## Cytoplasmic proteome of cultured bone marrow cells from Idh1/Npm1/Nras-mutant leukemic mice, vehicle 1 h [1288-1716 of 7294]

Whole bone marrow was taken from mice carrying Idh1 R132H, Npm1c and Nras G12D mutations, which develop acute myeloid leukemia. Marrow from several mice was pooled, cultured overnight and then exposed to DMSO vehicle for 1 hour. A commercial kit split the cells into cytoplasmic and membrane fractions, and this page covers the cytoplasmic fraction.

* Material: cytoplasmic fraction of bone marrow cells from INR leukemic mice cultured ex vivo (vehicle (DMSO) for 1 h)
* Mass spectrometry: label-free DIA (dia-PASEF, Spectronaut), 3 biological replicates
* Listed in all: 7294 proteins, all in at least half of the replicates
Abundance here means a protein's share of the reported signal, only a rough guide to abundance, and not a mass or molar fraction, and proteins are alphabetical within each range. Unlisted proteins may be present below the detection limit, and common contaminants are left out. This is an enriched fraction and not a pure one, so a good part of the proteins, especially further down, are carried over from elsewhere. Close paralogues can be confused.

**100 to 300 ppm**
Gene name	Protein name
Abhd14b	Putative protein-lysine deacylase ABHD14B
Abraxas2	BRISC complex subunit Abraxas 2
Acaa2	3-ketoacyl-CoA thiolase, mitochondrial
Acaca	Acetyl-CoA carboxylase 1
Acin1	Apoptotic chromatin condensation inducer in the nucleus
Aif1	Allograft inflammatory factor 1
Akt1	RAC-alpha serine/threonine-protein kinase
Alox5	Polyunsaturated fatty acid 5-lipoxygenase
Amdhd2	N-acetylglucosamine-6-phosphate deacetylase
Ankfy1	Rabankyrin-5
Ankrd44	Serine/threonine-protein phosphatase 6 regulatory ankyrin repeat subunit B
Ap1g1	AP-1 complex subunit gamma-1
Ap3b1	AP-3 complex subunit beta-1
Ap3d1	AP-3 complex subunit delta-1
Ap3s1	AP-3 complex subunit sigma-1
Apaf1	Apoptotic protease-activating factor 1
Appl1	DCC-interacting protein 13-alpha
Arhgap30	Rho GTPase-activating protein 30
Arih1	E3 ubiquitin-protein ligase ARIH1
Arrb1	Beta-arrestin-1
Asah1	Acid ceramidase
Asap2	Arf-GAP with SH3 domain, ANK repeat and PH domain-containing protein 2
Aspscr1	Tether containing UBX domain for GLUT4
Atp1a1	Sodium/potassium-transporting ATPase subunit alpha-1
Atp6v1d	V-type proton ATPase subunit D
Babam2	BRISC and BRCA1-A complex member 2
Bag1	BAG family molecular chaperone regulator 1
Bola1	BolA-like protein 1
Bpnt1	3'(2'),5'-bisphosphate nucleotidase 1
Camk2g	Calcium/calmodulin-dependent protein kinase type II subunit gamma
Casq1	Calsequestrin-1
Cblb	E3 ubiquitin-protein ligase CBL-B
Ccdc50	Coiled-coil domain-containing protein 50
Chmp3	Charged multivesicular body protein 3
Ciapin1	Anamorsin
Clint1	Clathrin interactor 1
Cluh	Clustered mitochondria protein homolog
Cnot1	CCR4-NOT transcription complex subunit 1
Comt	Catechol O-methyltransferase
Cops5	COP9 signalosome complex subunit 5
Cpne2	Copine-2
Creb1	Cyclic AMP-responsive element-binding protein 1
Cryl1	Lambda-crystallin homolog
Csrp1	Cysteine and glycine-rich protein 1
Ctdp1	RNA polymerase II subunit A C-terminal domain phosphatase
Ctps2	CTP synthase 2
Cul3	Cullin-3
Cul5	Cullin-5
Cuta	Protein CutA
Cybb	NADPH oxidase 2
Cyth1	Cytohesin-1
Czib	CXXC motif containing zinc binding protein
Dazap1	DAZ-associated protein 1
Dcun1d1	DCN1-like protein 1
Ddx19a	ATP-dependent RNA helicase DDX19A
Def6	Differentially expressed in FDCP 6
Dis3	Exosome complex exonuclease RRP44
Dnajc2	DnaJ homolog subfamily C member 2
Dnph1	5-hydroxymethyl-dUMP N-hydrolase
Eif2b2	Translation initiation factor eIF2B subunit beta
Eif2b4	Translation initiation factor eIF2B subunit delta
Elp1	Elongator complex protein 1
Eno2	Gamma-enolase
Eps15	Epidermal growth factor receptor substrate 15
Exosc2	Exosome complex component RRP4
Exosc4	Exosome complex component RRP41
Exosc8	Exosome complex component RRP43
FAM120A	Constitutive coactivator of PPAR-gamma-like protein 1
Fbxo22	F-box only protein 22
Fip1l1	Pre-mRNA 3'-end-processing factor FIP1
Fnta	Protein farnesyltransferase/geranylgeranyltransferase type-1 subunit alpha
Gapvd1	GTPase-activating protein and VPS9 domain-containing protein 1
Gbe1	1,4-alpha-glucan-branching enzyme
Gclm	Glutamate--cysteine ligase regulatory subunit
Gcn1	Stalled ribosome sensor GCN1
Get4	Golgi to ER traffic protein 4 homolog
Gfpt1	Glutamine--fructose-6-phosphate aminotransferase [isomerizing] 1
Gga1	ADP-ribosylation factor-binding protein GGA1
Gmds	GDP-mannose 4,6 dehydratase
Gmfb	Glia maturation factor beta
Gmip	GEM-interacting protein
Gmppa	Mannose-1-phosphate guanylyltransferase regulatory subunit alpha
Gmpr2	GMP reductase 2
Gng12	Guanine nucleotide-binding protein G(I)/G(S)/G(O) subunit gamma-12
Gpnmb	Transmembrane glycoprotein NMB
Gss	Glutathione synthetase
Gstt2	Glutathione S-transferase theta-2
Gtf2f1	General transcription factor IIF subunit 1
H2-Aa	H-2 class II histocompatibility antigen, A-B alpha chain
H2az1/H2az2	Histone H2A.Z
Haao	3-hydroxyanthranilate 3,4-dioxygenase
Hck	Tyrosine-protein kinase HCK
Hdhd2	Haloacid dehalogenase-like hydrolase domain-containing protein 2
Herc4	Probable E3 ubiquitin-protein ligase HERC4
Hibch	3-hydroxyisobutyryl-CoA hydrolase, mitochondrial
Hmbs	Porphobilinogen deaminase
Hspa14	Heat shock 70 kDa protein 14
Iah1	Isoamyl acetate-hydrolyzing esterase 1 homolog
Ipo9	Importin-9
Irf3	Interferon regulatory factor 3
Irf8	Interferon regulatory factor 8
Isg15	Ubiquitin-like protein ISG15
Itgam	Integrin alpha-M
Itpa	Inosine triphosphate pyrophosphatase
Kpna4	Importin subunit alpha-3
Kri1	Protein KRI1 homolog
Larp4	La-related protein 4
Ldhb	L-lactate dehydrogenase B chain
Lgals3bp	Galectin-3-binding protein
Lgals9	Galectin-9
Lipa	Lysosomal acid lipase/cholesteryl ester hydrolase
Lipe	Hormone-sensitive lipase
Lsm12	Protein LSM12
Luc7l	Putative RNA-binding protein Luc7-like 1
Mad2l1	Mitotic spindle assembly checkpoint protein MAD2A
Memo1	Protein MEMO1
Mtmr3	Phosphatidylinositol-3,5-bisphosphate 3-phosphatase MTMR3
Naa10	N-alpha-acetyltransferase 10
Naa25	N-alpha-acetyltransferase 25, NatB auxiliary subunit
Ncbp1	Nuclear cap-binding protein subunit 1
Nek9	Serine/threonine-protein kinase Nek9
Nfatc1	Nuclear factor of activated T-cells, cytoplasmic 1
Nop10	H/ACA ribonucleoprotein complex subunit 3
Nop2	28S rRNA (cytosine-C(5))-methyltransferase
Npm3	Nucleoplasmin-3
Nrbp1	Nuclear receptor-binding protein
Nsf	Vesicle-fusing ATPase
Nudt16	U8 snoRNA-decapping enzyme
Nudt3	Diphosphoinositol polyphosphate phosphohydrolase 1
Nup93	Nuclear pore complex protein Nup93
Ogt	UDP-N-acetylglucosamine--peptide N-acetylglucosaminyltransferase 110 kDa subunit
Orc3	Origin recognition complex subunit 3
Osbp	Oxysterol-binding protein 1
Osgep	tRNA N6-adenosine threonylcarbamoyltransferase
Papola	Poly(A) polymerase alpha
Papss1	Bifunctional 3'-phosphoadenosine 5'-phosphosulfate synthase 1
Parp3	Protein mono-ADP-ribosyltransferase PARP3
Pde12	2',5'-phosphodiesterase 12
Pde2a	cGMP-dependent 3',5'-cyclic phosphodiesterase
Pef1	Peflin
Phf12	PHD finger protein 12
Phpt1	14 kDa phosphohistidine phosphatase
Pitpnb	Phosphatidylinositol transfer protein beta isoform
Plaa	Phospholipase A-2-activating protein
Plbd1	Phospholipase B-like 1
Plbd2	Putative phospholipase B-like 2
Pnpo	Pyridoxine-5'-phosphate oxidase
Pola1	DNA polymerase alpha catalytic subunit
Ppp2r1b	Serine/threonine-protein phosphatase 2A 65 kDa regulatory subunit A beta isoform
Ppp4c	Serine/threonine-protein phosphatase 4 catalytic subunit
Ppp6r3	Serine/threonine-protein phosphatase 6 regulatory subunit 3
Prkar2b	cAMP-dependent protein kinase type II-beta regulatory subunit
Prpf38b	Pre-mRNA-splicing factor 38B
Prps2	Ribose-phosphate pyrophosphokinase 2
Prrc2c	Protein PRRC2C
Psmg2	Proteasome assembly chaperone 2
Ptgr2	Prostaglandin reductase 2
Ptk2b	Protein-tyrosine kinase 2-beta
Ptpn7	Tyrosine-protein phosphatase non-receptor type 7
Pyhin1	Pyrin and HIN domain-containing protein 1
Pym1	Partner of Y14 and mago
Rab14	Ras-related protein Rab-14
Ralgapa2	Ral GTPase-activating protein subunit alpha-2
Rasa4	Ras GTPase-activating protein 4
Rasgrp2	RAS guanyl-releasing protein 2
Rassf2	Ras association domain-containing protein 2
Rbm12	RNA-binding protein 12
Rbx1	E3 ubiquitin-protein ligase RBX1
Rela	Transcription factor p65
Rfc5	Replication factor C subunit 5
Rpl37a	Large ribosomal subunit protein eL43
Samsn1	SAM domain-containing protein SAMSN-1
Scly	Selenocysteine lyase
Sephs1	Selenide, water dikinase 1
Sh3gl1	Endophilin-A2
Shmt2	Serine hydroxymethyltransferase, mitochondrial
Smad2	Mothers against decapentaplegic homolog 2
Smarce1	SWI/SNF-related matrix-associated actin-dependent regulator of chromatin subfamily E member 1
Smc3	Structural maintenance of chromosomes protein 3
Snrnp40	U5 small nuclear ribonucleoprotein 40 kDa protein
Snrpc	U1 small nuclear ribonucleoprotein C
Sos1	Son of sevenless homolog 1
Spag7	Sperm-associated antigen 7
Stat6	Signal transducer and transcription activator 6
Tbc1d13	TBC1 domain family member 13
Tbcd	Tubulin-specific chaperone D
Themis2	Protein THEMIS2
Thyn1	Thymocyte nuclear protein 1
Tma7	Translation machinery-associated protein 7
Tmem205	Transmembrane protein 205
Trip12	E3 ubiquitin-protein ligase TRIP12
Trip13	Pachytene checkpoint protein 2 homolog
Trmt2a	tRNA (uracil-5-)-methyltransferase homolog A
Trmt6	tRNA (adenine(58)-N(1))-methyltransferase non-catalytic subunit TRM6
Ttc27	Tetratricopeptide repeat protein 27
Ttn	Titin
Txndc9	Thioredoxin domain-containing protein 9
Uba5	Ubiquitin-like modifier-activating enzyme 5
Uba6	Ubiquitin-like modifier-activating enzyme 6
Ubl4a	Ubiquitin-like protein 4A
Ubqln2	Ubiquilin-2
Ubtf	Nucleolar transcription factor 1
Usp39	Ubiquitin carboxyl-terminal hydrolase 39
Usp4	Ubiquitin carboxyl-terminal hydrolase 4
Usp47	Ubiquitin carboxyl-terminal hydrolase 47
Vps26b	Vacuolar protein sorting-associated protein 26B
Wdr46	WD repeat-containing protein 46
Xpo5	Exportin-5
Zbtb8os	Protein archease
Zpr1	Zinc finger protein ZPR1
Zswim8	Zinc finger SWIM domain-containing protein 8

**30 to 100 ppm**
Gene	Name
Acadl	Long-chain specific acyl-CoA dehydrogenase, mitochondrial
Adk	Adenosine kinase
Akap13	A-kinase anchor protein 13
Akap8	A-kinase anchor protein 8
Aldh2	Aldehyde dehydrogenase, mitochondrial
Ap2a1	AP-2 complex subunit alpha-1
Ap2a2	AP-2 complex subunit alpha-2
Apobec3	DNA dC->dU-editing enzyme APOBEC-3
Arl3	ADP-ribosylation factor-like protein 3
Arpp19	cAMP-regulated phosphoprotein 19
Arr3	Arrestin-C
As3mt	Arsenite methyltransferase
Babam1	BRISC and BRCA1-A complex member 1
Bccip	BRCA2 and CDKN1A-interacting protein
Bcl10	B-cell lymphoma/leukemia 10
Birc6	Dual E2 ubiquitin-conjugating enzyme/E3 ubiquitin-protein ligase BIRC6
Camp	Cathelicidin antimicrobial peptide
Casp6	Caspase-6
Casp7	Caspase-7
Cat	Catalase
Cbr1	Carbonyl reductase [NADPH] 1
Cbx5	Chromobox protein homolog 5
Ccdc88b	Coiled-coil domain-containing protein 88B
Cdk11b	Cyclin-dependent kinase 11B
Cdk4	Cyclin-dependent kinase 4
Chd2	Chromodomain-helicase-DNA-binding protein 2
Chd4	Chromodomain-helicase-DNA-binding protein 4
Chmp2a	Charged multivesicular body protein 2a
Ckap5	Cytoskeleton-associated protein 5
Cmtr1	Cap-specific mRNA (nucleoside-2'-O-)-methyltransferase 1
Cnbp	CCHC-type zinc finger nucleic acid binding protein
Cnot3	CCR4-NOT transcription complex subunit 3
Coasy	Bifunctional coenzyme A synthase
Cops7a	COP9 signalosome complex subunit 7a
Cpped1	Serine/threonine-protein phosphatase CPPED1
Cpsf3	Cleavage and polyadenylation specificity factor subunit 3
Crk	Adapter molecule crk
Cryzl1	Quinone oxidoreductase-like protein 1
Csnk1a1	Casein kinase I isoform alpha
Ctbp2	C-terminal-binding protein 2
Cul2	Cullin-2
Cwf19l1	CWF19-like protein 1
Cyfip2	Cytoplasmic FMR1-interacting protein 2
Cyria	CYFIP-related Rac1 interactor A
Dcaf7	DDB1- and CUL4-associated factor 7
Dctn3	Dynactin subunit 3
Dctn4	Dynactin subunit 4
Denr	Density-regulated protein
Dhdh	Trans-1,2-dihydrobenzene-1,2-diol dehydrogenase
Dnajb1	DnaJ homolog subfamily B member 1
Dnajc7	DnaJ homolog subfamily C member 7
Dok2	Docking protein 2
Dus3l	tRNA-dihydrouridine(47) synthase [NAD(P)(+)]-like
Dynll1	Dynein light chain 1, cytoplasmic
Dynlt1	Dynein light chain Tctex-type 1
Ect2	Protein ECT2
Efl1	Elongation factor-like GTPase 1
Elane	Neutrophil elastase
Elp3	Elongator complex protein 3
Eny2	Transcription and mRNA export factor ENY2
Evl	Ena/VASP-like protein
Exosc5	Exosome complex component RRP46
Exosc9	Exosome complex component RRP45
Fn1	Fibronectin
Fyb1	FYN-binding protein 1
Gabarapl1	Gamma-aminobutyric acid receptor-associated protein-like 1
Galc	Galactocerebrosidase
Galk2	N-acetylgalactosamine kinase
Galns	N-acetylgalactosamine-6-sulfatase
Gnai3	Guanine nucleotide-binding protein G(i) subunit alpha-3
Gnpnat1	Glucosamine 6-phosphate N-acetyltransferase
Gtf2f2	General transcription factor IIF subunit 2
Heatr3	HEAT repeat-containing protein 3
Hgh1	Protein HGH1 homolog
Hgs	Hepatocyte growth factor-regulated tyrosine kinase substrate
Hirip3	HIRA-interacting protein 3
Hk2	Hexokinase-2
Hmga1	High mobility group protein HMG-I/HMG-Y
Hp	Haptoglobin
Hspa4l	Heat shock 70 kDa protein 4L
Ifi204	Interferon-activable protein 204
Ik	Protein Red
Ilf3	Interleukin enhancer-binding factor 3
Ilkap	Integrin-linked kinase-associated serine/threonine phosphatase 2C
Irak4	Interleukin-1 receptor-associated kinase 4
Irf9	Interferon regulatory factor 9
Keap1	Kelch-like ECH-associated protein 1
Khdrbs1	KH domain-containing, RNA-binding, signal transduction-associated protein 1
Kif2a	Kinesin-like protein KIF2A
Kifc1	Kinesin-like protein KIFC1
Klc4	Kinesin light chain 4
Kntc1	Kinetochore-associated protein 1
Lpl	Lipoprotein lipase
Lsm14a	Protein LSM14 homolog A
Ltf	Lactotransferrin
Lyn	Tyrosine-protein kinase Lyn
Lzic	Protein LZIC
Man2c1	Alpha-mannosidase 2C1
Map7d1	MAP7 domain-containing protein 1
Mcrip1	Mapk-regulated corepressor-interacting protein 1
Mettl26	Methyltransferase-like 26
Mob3a	MOB kinase activator 3A
Mob4	MOB-like protein phocein
Myd88	Myeloid differentiation primary response protein MyD88
Myh7	Myosin-7
Myo18a	Unconventional myosin-XVIIIa
Myo5a	Unconventional myosin-Va
Ndufv3	NADH dehydrogenase [ubiquinone] flavoprotein 3, mitochondrial
Nelfb	Negative elongation factor B
Nhlrc2	NHL repeat-containing protein 2
Nif3l1	NIF3-like protein 1
Nmt2	Glycylpeptide N-tetradecanoyltransferase 2
Npepl1	Probable aminopeptidase NPEPL1
Nploc4	Nuclear protein localization protein 4 homolog
Nprl3	GATOR1 complex protein NPRL3
Nt5dc1	5'-nucleotidase domain-containing protein 1
Nub1	NEDD8 ultimate buster 1
Oat	Ornithine aminotransferase, mitochondrial
Osbpl9	Oxysterol-binding protein-related protein 9
Pacs1	Phosphofurin acidic cluster sorting protein 1
Pak1ip1	p21-activated protein kinase-interacting protein 1
Pdcl3	Phosducin-like protein 3
Pdxdc1	Pyridoxal-dependent decarboxylase domain-containing protein 1
Pin4	Peptidyl-prolyl cis-trans isomerase NIMA-interacting 4
Plekha2	Pleckstrin homology domain-containing family A member 2
Plp2	Proteolipid protein 2
Polr1c	DNA-directed RNA polymerases I and III subunit RPAC1
Polr2a	DNA-directed RNA polymerase II subunit RPB1
Polr2c	DNA-directed RNA polymerase II subunit RPB3
Ppie	Peptidyl-prolyl cis-trans isomerase E
Ppm1a	Protein phosphatase 1A
Ppm1b	Protein phosphatase 1B
Ppm1f	Protein phosphatase 1F
Ppp4r3a	Serine/threonine-protein phosphatase 4 regulatory subunit 3A
Ppp5c	Serine/threonine-protein phosphatase 5
Ppp6r2	Serine/threonine-protein phosphatase 6 regulatory subunit 2
Pqbp1	Polyglutamine-binding protein 1
Prcp	Lysosomal Pro-X carboxypeptidase
Prex1	Phosphatidylinositol 3,4,5-trisphosphate-dependent Rac exchanger 1 protein
Prim2	DNA primase large subunit
Prkaa1	5'-AMP-activated protein kinase catalytic subunit alpha-1
Prorsd1	Prolyl-tRNA synthetase associated domain-containing protein 1
Prpf3	U4/U6 small nuclear ribonucleoprotein Prp3
Prtn3	Myeloblastin
Psme3ip1	PSME3-interacting protein
Psmg4	Proteasome assembly chaperone 4
Pstpip1	Proline-serine-threonine phosphatase-interacting protein 1
Qtrt1	Queuine tRNA-ribosyltransferase catalytic subunit 1
Rab21	Ras-related protein Rab-21
Rab32	Ras-related protein Rab-32
Rab6a	Ras-related protein Rab-6A
Raly	RNA-binding protein Raly
Rap1a	Ras-related protein Rap-1A
Rap1gds1	Rap1 GTPase-GDP dissociation stimulator 1
Rbbp4	Histone-binding protein RBBP4
Rel	Proto-oncogene c-Rel
Rfc2	Replication factor C subunit 2
Rgs10	Regulator of G-protein signaling 10
Rgs14	Regulator of G-protein signaling 14
Ric8a	Chaperone Ric-8A
Rogdi	Protein rogdi homolog
Rpp30	Ribonuclease P protein subunit p30
Rprd1b	Regulation of nuclear pre-mRNA domain-containing protein 1B
Rps6ka2	Ribosomal protein S6 kinase alpha-2
Rragc	Ras-related GTP-binding protein C
Rufy1	RUN and FYVE domain-containing protein 1
Rwdd4	RWD domain-containing protein 4
Sart1	U4/U6.U5 tri-snRNP-associated protein 1
Sash1	SAM and SH3 domain-containing protein 1
Selenoh	Selenoprotein H
Sephs2	Selenide, water dikinase 2
Sf3b4	Splicing factor 3B subunit 4
Shc1	SHC-transforming protein 1
Skic8	Superkiller complex protein 8
Slc44a2	Choline transporter-like protein 2
Smarca5	SWI/SNF-related matrix-associated actin-dependent regulator of chromatin subfamily A member 5
Smarcb1	SWI/SNF-related matrix-associated actin-dependent regulator of chromatin subfamily B member 1
Smc1a	Structural maintenance of chromosomes protein 1A
Smpdl3a	Cyclic GMP-AMP phosphodiesterase SMPDL3A
Snw1	SNW domain-containing protein 1
Snx27	Sorting nexin-27
Snx9	Sorting nexin-9
Sod2	Superoxide dismutase [Mn], mitochondrial
Sp100	Nuclear autoantigen Sp-100
Spag9	C-Jun-amino-terminal kinase-interacting protein 4
Srp9	Signal recognition particle 9 kDa protein
Stat5b	Signal transducer and activator of transcription 5B
Sumo1	Small ubiquitin-related modifier 1
Tbck	TBC domain-containing protein kinase-like protein
Tcof1	Treacle protein
Thumpd3	tRNA (guanine(6)-N(2))-methyltransferase THUMP3
Tial1	Nucleolysin TIAR
Timm13	Mitochondrial import inner membrane translocase subunit Tim13
Tjp2	Tight junction protein 2
Tmpo	Lamina-associated polypeptide 2, isoforms alpha/zeta
Trafd1	TRAF-type zinc finger domain-containing protein 1
Trmt5	tRNA (guanine(37)-N(1))-methyltransferase
Tsg101	Tumor susceptibility gene 101 protein
Tsr1	Pre-rRNA-processing protein TSR1 homolog
Ttc38	Tetratricopeptide repeat protein 38
Tubg1	Tubulin gamma-1 chain
Uap1	UDP-N-acetylhexosamine pyrophosphorylase
Uba7	Ubiquitin-like modifier-activating enzyme 7
Ube2c	Ubiquitin-conjugating enzyme E2 C
Ube3a	Ubiquitin-protein ligase E3A
Ube4b	Ubiquitin conjugation factor E4 B
Uck2	Uridine-cytidine kinase 2
Usf2	Upstream stimulatory factor 2
Usp15	Ubiquitin carboxyl-terminal hydrolase 15
Usp8	Ubiquitin carboxyl-terminal hydrolase 8
Uvrag	UV radiation resistance-associated protein
Vcpip1	Deubiquitinating protein VCPIP1
Vps36	Vacuolar protein-sorting-associated protein 36
Vps4a	Vacuolar protein sorting-associated protein 4A
Wdr12	Ribosome biogenesis protein WDR12
Wnk1	Serine/threonine-protein kinase WNK1
Xpot	Exportin-T
Ythdf2	YTH domain-containing family protein 2